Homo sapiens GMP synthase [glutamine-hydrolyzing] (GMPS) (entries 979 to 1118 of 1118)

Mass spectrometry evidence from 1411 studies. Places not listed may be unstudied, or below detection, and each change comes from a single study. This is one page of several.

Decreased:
• human induced pluripotent stem cells undergoing hepatogenic differentiation; day 20 of HC3X differentiation vs day 0 undifferentiated: 6.6× (n=4)
• human HL-60 acute myeloid leukemia cells; venetoclax-azacitidine resistant subline vs parental: 2× (n=4)
• human HMC3 microglial cells; Torin2 (24 h) vs DMSO: 1.5× (n=3)
• human hTERT RPE-1 retinal pigment epithelial cells; ionizing radiation-induced senescence vs proliferating cells: 3× (n=4)
• human imBMEP-A immortalized bone marrow erythroid progenitor cells; day 7 vs day 0 of differentiation: 2× (n=8)
• proliferative early-passage human IMR90 lung fibroblasts; Inflachromene (5 days) vs untreated: 1.7× (n=3)
• induced hepatocytes differentiated from human iPSCs in culture vs human induced pluripotent stem cells; induced hepatocytes vs iPSCs, both control: 2.6× (n=5)
• human hiPSC-derived Ngn2-induced neurons vs human hiPSCs; Ngn2-induced neurons (18 days) vs hiPSCs: 4.8× (n=2)
• day-12 induced neurons derived from human H9 embryonic stem cells; ATG12 knockout vs wild type: 1.4× (n=3)
• human iPSC-derived NGN2-induced glial-free excitatory neurons (igNeurons) differentiated from iPSCs; 9 days of differentiation vs undifferentiated iPSCs: 3.8× (n=3)
• human iPSC-derived NGN2-induced glial-free excitatory neurons (igNeurons) differentiated from iPSCs; day 15 vs day 9 of differentiation: 1.5× (n=3)
• human iPSC-derived NGN2-induced glial-free excitatory neurons (igNeurons) differentiated from iPSCs; day 40 neurons vs undifferentiated iPSCs: 7.3× (n=3)
• human iPSC-derived cells carrying doxycycline-inducible NGN2, cultured feeder-free; day 7 of neuronal induction vs undifferentiated iPSCs: 1.8× (n=3)
• human iPSC-derived cells carrying doxycycline-inducible NGN2, cultured feeder-free; day 14 of neuronal induction vs undifferentiated iPSCs: 2.1× (n=3)
• human iPSC-derived cardiomyocytes; day 60 vs day 5 of maturation, cTnC D65A mutant: 2.1× (n=3)
• human induced pluripotent stem cells differentiated into keratinocytes in culture; day 17 of differentiation vs day 0: 1.8× (n=5)
• human KOLF2.1J iPSCs differentiated into neurons in culture; day 7 of neuronal differentiation vs undifferentiated iPSCs: 1.9× (n=5)
• human KOLF2.1J iPSCs differentiated into neurons in culture; day 10 of neuronal differentiation vs undifferentiated iPSCs: 2.9× (n=5)
• human KOLF2.1J iPSCs differentiated into neurons in culture; day 14 of neuronal differentiation vs undifferentiated iPSCs: 3.7× (n=5)
• human KOLF2.1J iPSCs differentiated into neurons in culture; day 21 of neuronal differentiation vs undifferentiated iPSCs: 4.1× (n=5)
• human KOLF2.1J iPSCs differentiated into neurons in culture; day 28 of neuronal differentiation vs undifferentiated iPSCs: 4.1× (n=5)
• human NGN3-inducible iPSC-derived neurons (NGN3m line) differentiated in culture; day 5 vs day 0 of doxycycline-induced NGN3 differentiation: 2× (n=3)
• human NGN3-inducible iPSC-derived neurons (NGN3m line) differentiated in culture; day 5 vs day 3 of doxycycline-induced NGN3 differentiation: 1.7× (n=3)
• human Ff-I01 iPSCs differentiated into hepatocyte-like cells in 2D culture; day 4 of differentiation vs day 0 iPSCs: 2.1× (n=2)
• human Ff-I01 iPSCs differentiated into hepatocyte-like cells in 2D culture; day 7 of differentiation vs day 0 iPSCs: 3.1× (n=3)
• human Ff-I01 iPSCs differentiated into hepatocyte-like cells in 2D culture; day 9 of differentiation vs day 0 iPSCs: 3.6× (n=3)
• human Ff-I01 iPSCs differentiated into hepatocyte-like cells in 2D culture; day 11 of differentiation vs day 0 iPSCs: 4.8× (n=3); this study has 3 more such comparisons
• human jejunal enteroids derived from adult stem cells; apical-out suspension culture vs Matrigel culture, both in differentiation medium for 6 days: 3.1× (n=4)
• immortalized human KM155C25 skeletal muscle satellite cells; differentiation day 2 (48 h) vs proliferating myoblasts (day -1): 1.3× (n=3)
• immortalized human KM155C25 skeletal muscle satellite cells; differentiation day 3 (72 h) vs proliferating myoblasts (day -1): 1.5× (n=3)
• immortalized human KM155C25 skeletal muscle satellite cells; differentiation day 4 (96 h) vs proliferating myoblasts (day -1): 1.6× (n=3)
• human LUHMES cells differentiated towards neurons in culture; day 15 of differentiation vs day 0, wild type: 3.3× (n=3)
• monocyte-derived myeloid cells from healthy human blood donors vs monocytes from healthy human blood donors; M1 macrophages vs monocytes: 2.1× (n=3)
• monocyte-derived myeloid cells from healthy human blood donors vs monocytes from healthy human blood donors; M2 macrophages vs monocytes: 2.2× (n=3)
• human MDA-MB-231 breast cancer cells; palbociclib (7 days) vs DMSO, in serum-containing medium: 2.1× (n=2)
• human MDA-MB-231 breast cancer cells; palbociclib (7 days) vs DMSO, serum-free medium for the last 24 h: 1.7× (n=3)
• serum-free culture medium of human MDA-MB-231 breast cancer cells; palbociclib (7 days) vs DMSO: 1.5× (n=3)
• WHO grade I meningioma tumour tissue from patients; formalin-fixed paraffin-embedded vs fresh frozen preservation: 2× (n=8)
• primary human myotubes differentiated in culture from skeletal muscle myoblasts in serum-free medium; day 10 vs day 1 of differentiation, without IGF1: 1.7× (n=4)
• primary human myotubes differentiated in culture from skeletal muscle myoblasts in serum-free medium; day 10 vs day 1 of differentiation, with IGF1: 2× (n=4)
• pancreatic cells differentiated in vitro from human embryonic stem cell line HUES8; day 59 duct-like organoids vs day 13 pancreatic progenitors: 1.5× (n=3)
• human erythrocytes isolated from peripheral blood vs human circulating reticulocytes isolated from peripheral blood; erythrocytes vs circulating reticulocytes: 2.1× (n=4)
• human ReNcell neural stem cells differentiated into neurons; day 3 vs day 0 of neuronal induction, 2D culture: 1.8× (n=2)
• human ReNcell neural stem cells differentiated into neurons; day 8 vs day 0 of neuronal induction, 2D culture: 2.6× (n=2)
• human ReNcell neural stem cells differentiated into neurons; day 18 vs day 0 of neuronal induction, 2D culture: 2.6× (n=2)
• human ReNcell neural stem cells differentiated into neurons; day 3 vs day 0 of neuronal induction, 3D culture: 1.6× (n=2); this study has 2 more such comparisons
• human SH-SY5Y neuroblastoma cells; differentiated vs undifferentiated, wild type: 1.6× (n=3)
• human SH-SY5Y neuroblastoma cells; retinoic acid in 10% FBS for 6 days vs undifferentiated: 1.5× (n=3)
• human SH-SY5Y neuroblastoma cells; differentiation for 10 days vs undifferentiated, wild type: 1.9× (n=3)
• human SUM159 breast cancer cells; MZ1-resistant vs parental: 1.6× (n=4)
• human SW620 colorectal cancer cells; oxaliplatin vs untreated, both with OGT knockdown: 1.9× (n=3)
• PMA-differentiated human THP-1 macrophages vs human THP-1 cells; PMA-differentiated M0 macrophages vs undifferentiated THP-1 monocytes: 2× (n=3)
• extracellular vesicles from human U266 multiple myeloma cells vs extracellular vesicles from human MM.1s multiple myeloma cells; U266 EVs vs MM.1s EVs: 3.2× (n=3)
• human WaGa Merkel cell carcinoma cells; TA shRNA knockdown vs no knockdown, both with doxycycline for 9 days: 1.5× (n=3)
• human WaGa Merkel cell carcinoma cells; TA shRNA knockdown vs wild type (10 days): 1.6× (n=3)

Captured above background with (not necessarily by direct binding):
• surface-biotinylated proteins from immortalized human astrocyte cell line; biotin-labelled surface pull-down vs no-biotin control: quantified only in Astro biotin (n=3)
• streptavidin pull-downs of biotinylated proteins from fixed human cultured cells; 45S rRNA FISH+ labeling vs control: 2.5× (n=3)
• streptavidin pull-downs of BioID-labelled proteins from human Flp-In T-REx 293 cells; PIH1D1 BioID vs EGFP BioID, with FBS: 2× (n=3)
• biotinylated DNA pull-downs from nuclear extracts of human glioblastoma stem cells; IQGAP3 promoter region 1 DNA pull-down vs control pull-down: 6.2× (n=2)
• biotinylated DNA pull-downs from nuclear extracts of human glioblastoma stem cells; IQGAP3 promoter region 2 DNA pull-down vs control pull-down: 6.3× (n=2)
• chromatin immunoprecipitates from doxycycline-induced human H9-TCF7L1 embryonic stem cells; anti-FLAG (FLAG-TCF7L1) pull-down vs IgG control: 7.4× (n=3)
• streptavidin pull-downs of biotinylated nuclear proteins from human HCT116 cells; RBM42-APEX2 pull-down vs parental control without APEX2, untreated: 2× (n=3)
• streptavidin pull-downs of biotinylated nuclear proteins from human HCT116 cells; RBM42-APEX2 pull-down vs parental control without APEX2, both etoposide-treated: 2.4× (n=3)
• nascent DNA iPOND pull-downs from human HCT116 cells; EdU-biotin nascent DNA pull-down vs no biotin-azide control: quantified only in untreated (n=3)
• streptavidin pull-downs of biotinylated proteins from human HEK293 cells expressing BioID2 fusions; nsp1-BioID2 pull-down vs BioID2-HA control pull-down: 3.8× (n=2)
• streptavidin pull-downs of probe-labeled proteins from HEK293 cell lysate; 10 µM P4:30 probe vs DMSO without probe: 2.6× (n=4, technical repeats)
• anti-HA immunoprecipitates from human HEK293 Flp-In T-REx FAM136A knockout cells grown on glucose; HA-CCDC127 pull-down vs mock, both in FAM136A knockout cells: 2.8× (n=4)
• anti-GFP chromatin pull-downs from human HEK293T cells with doxycycline-induced GFP-tagged protein; ZBTB11-GFP pull-down vs GFP alone: quantified only in ZBTB11-GFP (n=2)
• anti-GFP chromatin pull-downs from human HEK293T cells with doxycycline-induced GFP-tagged protein; ZBTB7A-GFP pull-down vs GFP alone: quantified only in ZBTB7A-GFP (n=2)
• Virotrap anti-FLAG pull-downs of particles from human HEK293T cells; full-length NTR protein bait vs eDHFR control bait: 2.7× (n=3)
• Virotrap anti-FLAG pull-downs of particles from human HEK293T cells; NTR proteoform bait vs eDHFR control bait: 2.4× (n=3)
• affinity purifications from human HEK293T cells; GMPS pull-down vs control: quantified only in GMPS (n=2)
• anti-FLAG pull-downs from human HEK293T cells transfected with FLAG-tagged YARS1 vs anti-FLAG pull-downs from human HEK293T cells transfected with FLAG tag only; FLAG-YARS1 pull-down vs FLAG tag alone: quantified only in FLAG-YARS1 (n=3)
• pull-downs of SFB-tagged proteins from human HEK293T cells; SFB-FAM134B pull-down vs SFB-empty pull-down, both with non-targeting siRNA: 2.4× (n=3)
• Strep-Tactin pull-downs from human HEK293T cells; AKAP2 pull-down vs empty vector pull-down: 2.3× (n=3)
• streptavidin pull-downs of biotinylated proteins from live human HEK293T cells expressing APEX2 constructs; APEX2-lamin A fusion vs free APEX2: 2× (n=4)
• anti-GFP pull-downs from human HEK293T cells transfected with GFP constructs; BBS6-GFP pull-down vs GFP alone: quantified only in BBS6 bait (n=4)
• anti-FLAG pull-downs from human HEK293T cells; NUDT5-3xFlag pull-down vs untagged control pull-down: 2× (n=3, technical repeats)
• anti-GFP pull-downs from human K562 cells; GFP-USP7 pull-down vs GFP alone: quantified only in GFP-USP7 (n=3)
• BAR pull-downs from human MCF7 cells; ERα BAR vs no-primary-antibody control: 3.7× (n=3)
• RIME pull-downs from human MCF-7 cells; TRIM24 pull-down vs IgG: 7.9× (n=4)
• RIME pull-downs from human MCF-7 cells; ERα pull-down vs IgG, both DMSO-treated: 2.7× (n=4)
• RIME pull-downs from human MCF-7 cells; ERα pull-down vs IgG, both dTRIM24-treated: 2.7× (n=4)
• RIME pull-downs from human MCF7 cells; anti-ER pull-down vs rabbit IgG, both DMSO-treated: 3.2× (n=4)
• RIME pull-downs from human MCF7 cells; anti-ER pull-down vs rabbit IgG, both Nutlin-treated: 5.5× (n=4)
• streptavidin pull-downs from patient-derived glioblastoma culture U3017MG; endocytosed biotinylated capture vs control capture, hypoxia: 4.2× (n=3)
• surface-biotinylated proteins from human U-87 MG glioblastoma cells; biotin-labelled surface pull-down vs no-biotin control: quantified only in U87 biotin (n=3)
• RIME chromatin pull-downs from human VCaP cells; SUMO2/3 pull-down vs IgG control pull-down, vehicle-treated: 26× (n=3)
• RIME chromatin pull-downs from human VCaP cells; AR pull-down vs normal rabbit serum control pull-down, both with DHT for 2 h: quantified only in AR DMSO DHT (n=3)

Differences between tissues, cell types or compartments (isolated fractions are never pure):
• Homo sapiens; embryonal carcinoma cells vs foreskin fibroblasts: 1.6× higher (n=3)
• Homo sapiens; primary adipocytes vs stromal vascular fraction: 2.1× lower (n=7)
• Homo sapiens; blood outgrowth endothelial cells vs umbilical vein endothelial cells, both untreated: 1.6× lower (n=3)
• archival FFPE triple-negative breast cancer tissue, laser-microdissected cellular neighborhoods; immune-enriched vs tumor-enriched cellular neighborhood: 2.5× lower (n=4)
• Homo sapiens; cancer-associated fibroblasts vs cancer cell lines: 2.1× lower (n=3)
• Homo sapiens cardiac progenitor cells extracellular vesicles; P1 subpopulation vs unfractionated bulk sEVs: 2.4× lower (n=4)
• small extracellular vesicles from human cardiac progenitor cell cultures, SEC-separated; P1 vs P2 subpopulation: 3× lower (n=4)
• Homo sapiens CD4+ T cells; nucleus vs cytosol, resting cells: 2.5× lower (n=3)
• Homo sapiens CD4+ T cells; membrane/organelle fraction vs cytosol, resting cells: 1.4× lower (n=3)
• cortical brain tissue of healthy adult humans; isolated cerebral vessels vs bulk cortical tissue: 4.1× lower (n=4)
• Homo sapiens cultured cells; nucleus vs cytoplasm in mock-infected cells: 3.2× lower (n=4)
• conditioned medium of human DiFi colorectal cancer cells; supermeres vs extracellular vesicle pellet, 2D culture: 2.9× lower (n=3)
• conditioned medium of human DiFi colorectal cancer cells; exomeres vs extracellular vesicle pellet, 3D culture: 5.7× lower (n=3)
• conditioned medium of human DiFi colorectal cancer cells; supermeres vs extracellular vesicle pellet, 3D culture: quantified only in EV pellet 3D (n=3)
• Homo sapiens; embryonic stem cells vs foreskin fibroblasts: 1.8× higher (n=3)
• Homo sapiens; fibroblasts vs iPSCs: 1.6× lower (n=3)
• Homo sapiens; foreskin fibroblasts vs HS980 embryonic stem cells: 1.6× lower (n=3)
• Homo sapiens foreskin fibroblasts; nuclear vs cytoplasmic fraction, mock-infected: 6.8× lower (n=3)
• Homo sapiens; tumor cell regions vs cancer-associated fibroblast regions: 2× higher (n=3)
• Homo sapiens plasma membrane; HBMEC/ciB vs hCMEC/D3 plasma membrane: 2× higher (n=3)
• human HEK293T cells expressing cleavable epitope-tagged REEP5; microsomes vs cell lysate: 1.4× lower (n=3)
• human HEK293T cells expressing cleavable epitope-tagged SEC61b; microsomes vs cell lysate: 1.4× lower (n=3)
• Homo sapiens; hepatic stellate cells vs hepatocytes: 7.9× higher (n=3)
• Homo sapiens; HepG2 cells vs PH5CH hepatocytes: 1.6× lower (n=3)
• Homo sapiens; Huh-7 Lunet hepatoma cells vs HEK293 cells: 4.2× lower (n=4)
• Homo sapiens; HUVECs vs iPSCs: 1.6× lower (n=3)
• Homo sapiens iPSC-derived cortical neurons; neurites vs somata, wild-type ZNF804A: 1.6× lower (n=5)
• Homo sapiens; KURAMOCHI vs NIHOVCAR3 cells: 2× lower (n=6)
• Homo sapiens; liver sinusoidal endothelial cells vs hepatocytes: 14× higher (n=3)
• Homo sapiens; low-density vs normal-density neutrophils, both from G-CSF-treated donors: 4.4× higher (n=6)
• Homo sapiens; low-density vs normal-density neutrophils, both after surgery: 3.8× higher (n=4)
• extracellular vesicles from human MDA-MB-231 breast cancer cells; MoVes vs small EVs: 3.3× lower (n=3)
• human neural stem cells; nucleus vs whole cell input: 2.1× lower (n=4)
• human neural stem cells; nucleus vs cytosol: 2.6× lower (n=4)
• Homo sapiens; stroma vs tumor epithelium: 1.6× lower (n=15)
• Homo sapiens; PC3 vs 22RV1 cells, both vehicle controls in full medium: 3× higher (n=2)
• Homo sapiens; SCC-25 cells vs HSC-6 cells: 2.9× higher (n=3)
• human SW480 colorectal cancer cells; large extracellular vesicles vs cell lysate: 4.1× lower (n=3)
• human SW620 colorectal cancer cells; small membrane-bound remnants vs cell lysate: 3.3× lower (n=3)
• Homo sapiens trophectoderm stem cells; extracellular vesicles vs whole cell lysate: 3.7× lower (n=6)
• Homo sapiens; whole adipose tissue vs stromal vascular fraction: 1.5× lower (n=7)

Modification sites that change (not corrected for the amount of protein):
• K457 acetylation (P49915): human HAP1 cells; HDAC3 knockout with catalytically inactive HDAC3 vs wild type: 1.5× higher (n=3)
• S332 phosphorylation (P49915): human OVCAR5 ovarian cancer cells; cisplatin for 24 h vs untreated, V5-CT45 cells: 1.8× lower (n=4)
• S332 phosphorylation (P49915): human retinal pigment epithelial cells; okadaic acid vs untreated: 1.4× lower (n=3)
• S332 phosphorylation (P49915): human RPE1 epithelial cells; DYRK1B-SFB overexpression (doxycycline, 36 h) vs DYRK1B control line: 1.7× lower (n=2)
• S332 phosphorylation (P49915): human RPE-1 retinal pigment epithelial cells; DYRK1A(WT)-SFB overexpression vs parental: 1.4× lower (n=4)
• S332 phosphorylation (P49915): human SW837 colorectal cancer cells; MRTX1257 (72 h) vs DMSO: 1.4× lower (n=4)
• S382 phosphorylation (P49915): human MIA PaCa-2 cells; 10% serum (10 min) vs untreated: 7× lower (n=4)
• T318 phosphorylation (P49915): human SW-480 colorectal adenocarcinoma cells; LB-100 (4 µM, 12 h) vs untreated: 3.5× higher (n=4)
• T318 phosphorylation (P49915): human U2OS cells; thapsigargin (1 h) vs DMSO control: 3.1× lower (n=4)
• T331 phosphorylation (P49915): human retinal pigment epithelial cells; okadaic acid vs untreated: 1.4× lower (n=3)